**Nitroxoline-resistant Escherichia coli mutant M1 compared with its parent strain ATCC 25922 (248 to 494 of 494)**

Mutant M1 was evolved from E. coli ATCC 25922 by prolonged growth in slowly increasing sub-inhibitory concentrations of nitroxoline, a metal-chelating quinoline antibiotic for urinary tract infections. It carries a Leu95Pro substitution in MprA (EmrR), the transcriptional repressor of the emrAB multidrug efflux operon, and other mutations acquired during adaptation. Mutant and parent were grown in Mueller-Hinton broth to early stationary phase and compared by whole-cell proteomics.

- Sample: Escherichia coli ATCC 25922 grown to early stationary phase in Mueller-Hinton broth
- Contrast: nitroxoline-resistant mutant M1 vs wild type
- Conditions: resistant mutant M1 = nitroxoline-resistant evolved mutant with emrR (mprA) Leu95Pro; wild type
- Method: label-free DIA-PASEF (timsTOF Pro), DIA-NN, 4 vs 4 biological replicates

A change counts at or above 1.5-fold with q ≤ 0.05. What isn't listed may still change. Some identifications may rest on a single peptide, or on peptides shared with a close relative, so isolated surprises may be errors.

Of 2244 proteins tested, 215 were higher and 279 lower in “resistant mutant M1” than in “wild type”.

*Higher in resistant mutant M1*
Gene name	Protein	Fold	Same direction in
glpC	Anaerobic glycerol-3-phosphate dehydrogenase subunit C	2x	4/4
ygjP	UTP pyrophosphatase	2x	4/4
yrdA	Protein YrdA	2x	4/4
yhaK	Pirin-like protein YhaK	2x	3/3
yddE	Uncharacterized isomerase YddE	2x	4/4
ybhA	Pyridoxal phosphate phosphatase YbhA	2x	4/4
ptsH	Phosphocarrier protein HPr	2x	4/4
pdeF	Cyclic di-GMP phosphodiesterase PdeF	2x	4/4
yccX	Acylphosphatase	2x	4/4
ompR	DNA-binding dual transcriptional regulator OmpR	2x	4/4
ubiU	Ubiquinone biosynthesis protein UbiU	2x	4/4
ydiK	Putative transport protein YdiK	2x	4/4
yfbS	Uncharacterized transporter YfbS	2x	4/4
mlaF	Intermembrane phospholipid transport system ATP-binding protein MlaF	1.9x	4/4
uvrY	Response regulator UvrY	1.9x	4/4
higA	Antitoxin HigA	1.9x	4/4
ribA	GTP cyclohydrolase-2	1.9x	4/4
yhaH	Inner membrane protein YhaH	1.9x	3/3
dmsB	Anaerobic dimethyl sulfoxide reductase chain B	1.9x	4/4
narH	Respiratory nitrate reductase 1 beta chain	1.9x	4/4
mdlB	Multidrug resistance-like ATP-binding protein MdlB	1.9x	4/4
cspE	Cold shock-like protein CspE	1.9x	4/4
bluR	HTH-type transcriptional repressor BluR	1.9x	4/4
mdlA	Multidrug resistance-like ATP-binding protein MdlA	1.8x	4/4
aaeR	HTH-type transcriptional activator AaeR	1.8x	4/4
xerC	Tyrosine recombinase XerC	1.8x	4/4
ivy	Inhibitor of vertebrate lysozyme	1.8x	4/4
queE	7-carboxy-7-deazaguanine synthase	1.8x	4/4
yqgF	Putative pre-16S rRNA nuclease	1.8x	4/4
srkA	Stress response kinase A	1.8x	4/4
dmsA	Dimethyl sulfoxide reductase DmsA	1.8x	4/4
fumC	Fumarate hydratase class II	1.8x	4/4
metE	5-methyltetrahydropteroyltriglutamate--homocysteine methyltransferase	1.8x	4/4
dinI	DNA damage-inducible protein I	1.8x	4/4
mlaC	Intermembrane phospholipid transport system binding protein MlaC	1.8x	4/4
msrA	Peptide methionine sulfoxide reductase MsrA	1.8x	4/4
ycgX	Uncharacterized protein YcgX	1.8x	4/4
clcA	H(+)/Cl(-) exchange transporter ClcA	1.8x	4/4
bioA	Adenosylmethionine-8-amino-7-oxononanoate aminotransferase	1.8x	4/4
cadC	Transcriptional activator CadC	1.8x	4/4
lpxL	Lipid A biosynthesis lauroyltransferase	1.8x	4/4
cfa	Cyclopropane-fatty-acyl-phospholipid synthase	1.8x	4/4
mrdA	Peptidoglycan D,D-transpeptidase MrdA	1.8x	4/4
gshA	Glutamate--cysteine ligase	1.8x	4/4
dacA	D-alanyl-D-alanine carboxypeptidase DacA	1.8x	4/4
ygfZ	tRNA-modifying protein YgfZ	1.7x	4/4
hchA	Protein/nucleic acid deglycase 1	1.7x	4/4
yibT	Uncharacterized protein YibT	1.7x	4/4
hyfG	Hydrogenase-4 component G	1.7x	4/4
cheR	Chemotaxis protein methyltransferase	1.7x	3/3
csrA	Carbon storage regulator	1.7x	4/4
yaiW	Uncharacterized protein YaiW	1.7x	4/4
nirD	Nitrite reductase (NADH) small subunit	1.7x	4/4
ybeD	UPF0250 protein YbeD	1.7x	4/4
yejE	Inner membrane ABC transporter permease protein YejE	1.7x	3/3
pspB	Phage shock protein B	1.7x	4/4
tcyN	L-cystine transport system ATP-binding protein TcyN	1.7x	4/4
yjjI	Uncharacterized protein YjjI	1.7x	4/4
ppiA	Peptidyl-prolyl cis-trans isomerase A	1.7x	4/4
trxC	Thioredoxin 2	1.7x	4/4
envZ	Sensor histidine kinase EnvZ	1.7x	4/4
xerD	Tyrosine recombinase XerD	1.7x	4/4
tcyP	L-cystine transporter TcyP	1.7x	4/4
murF	UDP-N-acetylmuramoyl-tripeptide--D-alanyl-D-alanine ligase	1.7x	4/4
apbE	FAD:protein FMN transferase	1.7x	4/4
cysZ	Sulfate transporter CysZ	1.7x	4/4
yoaC	Uncharacterized protein YoaC	1.6x	4/4
apt	Adenine phosphoribosyltransferase	1.6x	4/4
yqjG	Glutathionyl-hydroquinone reductase YqjG	1.6x	4/4
smrA	Probable DNA endonuclease SmrA	1.6x	4/4
mscS	Small-conductance mechanosensitive channel	1.6x	4/4
msrP	Protein-methionine-sulfoxide reductase catalytic subunit MsrP	1.6x	4/4
luxS	S-ribosylhomocysteine lyase	1.6x	4/4
map	Methionine aminopeptidase	1.6x	4/4
dcyD	D-cysteine desulfhydrase	1.6x	4/4
fkpA	FKBP-type peptidyl-prolyl cis-trans isomerase FkpA	1.6x	4/4
murB	UDP-N-acetylenolpyruvoylglucosamine reductase	1.6x	4/4
lpxM	Lipid A biosynthesis myristoyltransferase	1.6x	4/4
ynfE	Putative dimethyl sulfoxide reductase chain YnfE	1.6x	4/4
rspA	Starvation-sensing protein RspA	1.6x	4/4
lysU	Lysine--tRNA ligase, heat inducible	1.6x	4/4
borD	Prophage lipoprotein Bor homolog	1.6x	4/4
panE	2-dehydropantoate 2-reductase	1.6x	4/4
menD	2-succinyl-5-enolpyruvyl-6-hydroxy-3-cyclohexene-1-carboxylate synthase	1.6x	4/4
anmK	Anhydro-N-acetylmuramic acid kinase	1.6x	4/4
add	Adenosine deaminase	1.6x	4/4
hypA	Hydrogenase maturation factor HypA	1.6x	4/4
dps	DNA protection during starvation protein	1.5x	4/4
ydcL	Uncharacterized lipoprotein YdcL	1.5x	4/4
yhgF	Protein YhgF	1.5x	4/4
rraA	Regulator of ribonuclease activity A	1.5x	4/4
gss	Bifunctional glutathionylspermidine synthetase/amidase	1.5x	4/4
dnaA	Chromosomal replication initiator protein DnaA	1.5x	4/4
ratA	Ribosome association toxin RatA	1.5x	4/4
argO	Arginine exporter protein ArgO	1.5x	4/4
mnmC	tRNA 5-methylaminomethyl-2-thiouridine biosynthesis bifunctional protein MnmC	1.5x	4/4
yqaB	Fructose-1-phosphate phosphatase YqaB	1.5x	4/4
yhbS	Uncharacterized N-acetyltransferase YhbS	1.5x	4/4
bepA	Beta-barrel assembly-enhancing protease	1.5x	4/4
hslV	ATP-dependent protease subunit HslV	1.5x	4/4
rnd	Ribonuclease D	1.5x	4/4
ibaG	Acid stress protein IbaG	1.5x	4/4
caiB	L-carnitine CoA-transferase	1.5x	4/4
uspG	Universal stress protein UP12	1.5x	4/4

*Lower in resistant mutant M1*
Symbol	Protein	Fold	Same direction in
aphA	Class B acid phosphatase	2.2x	4/4
sthA	Soluble pyridine nucleotide transhydrogenase	2.2x	4/4
aldB	Aldehyde dehydrogenase B	2.2x	4/4
yqeF	Probable acetyl-CoA acetyltransferase	2.2x	4/4
ade	Adenine deaminase	2.2x	3/3
yfcC	Putative basic amino acid antiporter YfcC	2.2x	3/3
tdcB	L-threonine dehydratase catabolic TdcB	2.2x	4/4
gltA	Citrate synthase	2.1x	4/4
garL	5-keto-4-deoxy-D-glucarate aldolase	2.1x	4/4
ymgD	Uncharacterized protein YmgD	2.1x	4/4
ucpA	Oxidoreductase UcpA	2.1x	4/4
uxaA	Altronate dehydratase	2.1x	4/4
yedE	Probable transporter YedE	2.1x	4/4
sdhB	Succinate dehydrogenase iron-sulfur subunit	2.1x	4/4
mglB	D-galactose/methyl-galactoside binding periplasmic protein MglB	2.1x	4/4
glpT	Glycerol-3-phosphate transporter	2.1x	4/4
artJ	ABC transporter arginine-binding protein 1	2.1x	3/3
cysM	Cysteine synthase B	2.1x	4/4
uspC	Universal stress protein C	2.1x	4/4
tdcD	Propionate kinase	2.1x	4/4
tsx	Nucleoside-specific channel-forming protein Tsx	2.1x	4/4
nagE	PTS system N-acetylglucosamine-specific EIICBA component	2x	4/4
iscR	HTH-type transcriptional regulator IscR	2x	4/4
fadJ	Fatty acid oxidation complex subunit alpha	2x	4/4
treC	Trehalose-6-phosphate hydrolase	2x	4/4
yjiL	Uncharacterized protein YjiL	2x	3/3
garD	Galactarate dehydratase (L-threo-forming)	2x	4/4
ybaV	Uncharacterized protein YbaV	2x	3/3
ygbI	Uncharacterized HTH-type transcriptional regulator YgbI	2x	4/4
tcyJ	L-cystine-binding protein TcyJ	2x	4/4
lpoB	Penicillin-binding protein activator LpoB	2x	4/4
fucA	L-fuculose phosphate aldolase	2x	3/3
sdhA	Succinate dehydrogenase flavoprotein subunit	2x	4/4
araA	L-arabinose isomerase	2x	3/3
znuC	Zinc import ATP-binding protein ZnuC	1.9x	4/4
btsT	Pyruvate/proton symporter BtsT	1.9x	4/4
proX	Glycine betaine/proline betaine-binding periplasmic protein	1.9x	4/4
dtpB	Dipeptide and tripeptide permease B	1.9x	4/4
fdoI	Formate dehydrogenase, cytochrome b556(fdo) subunit	1.9x	4/4
glcF	Glycolate oxidase iron-sulfur subunit	1.9x	4/4
fecA	Fe(3+) dicitrate transport protein FecA	1.9x	3/3
entB	Enterobactin synthase component B	1.9x	4/4
yigI	Medium/long-chain acyl-CoA thioesterase YigI	1.9x	4/4
psuG	Pseudouridine-5'-phosphate glycosidase	1.9x	4/4
aldA	Lactaldehyde dehydrogenase	1.9x	4/4
thrC	Threonine synthase	1.9x	4/4
lacY	Lactose permease	1.9x	4/4
gdhA	NADP-specific glutamate dehydrogenase	1.9x	4/4
araH	L-arabinose transport system permease protein AraH	1.9x	3/3
oppB	Oligopeptide transport system permease protein OppB	1.9x	4/4
gpr	L-glyceraldehyde 3-phosphate reductase	1.9x	4/4
yggM	Uncharacterized protein YggM	1.8x	4/4
atpE	ATP synthase subunit c	1.8x	4/4
icd	Isocitrate dehydrogenase [NADP]	1.8x	4/4
ndk	Nucleoside diphosphate kinase	1.8x	4/4
glpQ	Glycerophosphodiester phosphodiesterase, periplasmic	1.8x	4/4
agaB	N-acetylgalactosamine-specific phosphotransferase enzyme IIB component 1	1.8x	4/4
ybjL	Putative transport protein YbjL	1.8x	4/4
uxaC	Uronate isomerase	1.8x	4/4
efeU	Putative inactive ferrous iron permease EfeU	1.8x	4/4
gabT	4-aminobutyrate aminotransferase GabT	1.8x	4/4
yobA	Protein YobA	1.8x	4/4
dsbG	Thiol:disulfide interchange protein DsbG	1.8x	4/4
bcsB	Cyclic di-GMP-binding protein	1.8x	4/4
dlgD	2,3-diketo-L-gulonate reductase	1.8x	4/4
bcsE	Cyclic di-GMP binding protein BcsE	1.8x	4/4
yqjE	Inner membrane protein YqjE	1.8x	3/3
uxuB	D-mannonate oxidoreductase	1.8x	4/4
apaH	Bis(5'-nucleosyl)-tetraphosphatase [symmetrical]	1.8x	4/4
yhhJ	Inner membrane transport permease YhhJ	1.7x	4/4
entA	2,3-dihydro-2,3-dihydroxybenzoate dehydrogenase	1.7x	4/4
entC	Isochorismate synthase EntC	1.7x	4/4
sbp	Sulfate-binding protein	1.7x	4/4
yjhP	Uncharacterized protein YjhP	1.7x	3/3
entE	Enterobactin synthase component E	1.7x	4/4
kbaZ	D-tagatose-1,6-bisphosphate aldolase subunit KbaZ	1.7x	4/4
lomR	Putative protein LomR	1.7x	4/4
aceA	Isocitrate lyase	1.7x	4/4
gcvP	Glycine dehydrogenase (decarboxylating)	1.7x	4/4
tdcC	Threonine/serine transporter TdcC	1.7x	4/4
mppA	Periplasmic murein peptide-binding protein MppA	1.7x	4/4
yjcH	Inner membrane protein YjcH	1.7x	3/3
xdhB	Putative xanthine dehydrogenase FAD-binding subunit XdhB	1.7x	4/4
purH	Bifunctional purine biosynthesis protein PurH	1.7x	4/4
manY	PTS system mannose-specific EIIC component	1.7x	4/4
ecpC	Probable outer membrane usher protein EcpC	1.7x	4/4
fadD	Long-chain-fatty-acid--CoA ligase	1.7x	4/4
artI	Putative ABC transporter arginine-binding protein 2	1.7x	4/4
maeA	NAD-dependent malic enzyme	1.7x	4/4
glnH	Glutamine-binding periplasmic protein	1.7x	4/4
nanK	N-acetylmannosamine kinase	1.7x	4/4
gcvT	Aminomethyltransferase	1.7x	4/4
sdaC	Serine transporter SdaC	1.7x	4/4
yjgR	Uncharacterized protein YjgR	1.6x	4/4
tsaC	Threonylcarbamoyl-AMP synthase	1.6x	4/4
hybC	Hydrogenase-2 large chain	1.6x	4/4
fhuA	Ferrichrome outer membrane transporter/phage receptor	1.6x	4/4
aceB	Malate synthase A	1.6x	4/4
mdh	Malate dehydrogenase	1.6x	4/4
uppP	Undecaprenyl-diphosphatase	1.6x	3/3
pheA	Bifunctional chorismate mutase/prephenate dehydratase	1.6x	4/4
lpp	Major outer membrane lipoprotein Lpp	1.6x	4/4
yoaE	UPF0053 inner membrane protein YoaE	1.6x	4/4
ybdF	Uncharacterized protein YbdF	1.6x	4/4
cpdB	2',3'-cyclic-nucleotide 2'-phosphodiesterase/3'-nucleotidase	1.6x	4/4
yccA	Modulator of FtsH protease YccA	1.6x	4/4
nanA	N-acetylneuraminate lyase	1.6x	4/4
acnB	Aconitate hydratase B	1.6x	4/4
ydiV	Putative anti-FlhC(2)FlhD(4) factor YdiV	1.6x	3/3
cbl	HTH-type transcriptional regulator cbl	1.6x	4/4
nrfA	Cytochrome c-552	1.6x	4/4
tehB	Tellurite methyltransferase	1.6x	4/4
lpdA	Dihydrolipoyl dehydrogenase	1.6x	4/4
fucR	L-fucose operon activator	1.6x	3/3
uxuA	Mannonate dehydratase	1.6x	4/4
nanE	Putative N-acetylmannosamine-6-phosphate 2-epimerase	1.6x	4/4
fdnH	Formate dehydrogenase, nitrate-inducible, iron-sulfur subunit	1.6x	4/4
phoP	Transcriptional regulatory protein PhoP	1.6x	4/4
oppF	Oligopeptide transport ATP-binding protein OppF	1.6x	4/4
cpoB	Cell division coordinator CpoB	1.6x	4/4
allE	(S)-ureidoglycine aminohydrolase	1.6x	4/4
garR	2-hydroxy-3-oxopropionate reductase	1.6x	4/4
bcsC	Cellulose synthase operon protein C	1.6x	4/4
xdhA	Putative xanthine dehydrogenase molybdenum-binding subunit XdhA	1.6x	3/3
modA	Molybdate-binding protein ModA	1.6x	4/4
pdxI	Pyridoxine 4-dehydrogenase	1.5x	4/4
rimL	Ribosomal-protein-serine acetyltransferase	1.5x	4/4
ykgF	Uncharacterized electron transport protein YkgF	1.5x	4/4
rsd	Regulator of sigma D	1.5x	4/4
fepB	Ferric enterobactin-binding periplasmic protein FepB	1.5x	4/4
yojI	ABC transporter ATP-binding/permease protein YojI	1.5x	4/4
dcuB	Anaerobic C4-dicarboxylate transporter DcuB	1.5x	4/4
rbsK	Ribokinase	1.5x	4/4
qorA	Quinone oxidoreductase 1	1.5x	4/4
xylR	Xylose operon regulatory protein	1.5x	3/3
nuoH	NADH-quinone oxidoreductase subunit H	1.5x	4/4
dld	Quinone-dependent D-lactate dehydrogenase	1.5x	4/4
ydhV	Uncharacterized oxidoreductase YdhV	1.5x	4/4
dacC	D-alanyl-D-alanine carboxypeptidase DacC	1.5x	4/4
aspC	Aspartate aminotransferase	1.5x	4/4
glmM	Phosphoglucosamine mutase	1.5x	4/4
hybD	Hydrogenase 2 maturation protease	1.5x	4/4
bcsF	Cellulose biosynthesis protein BcsF	1.5x	3/3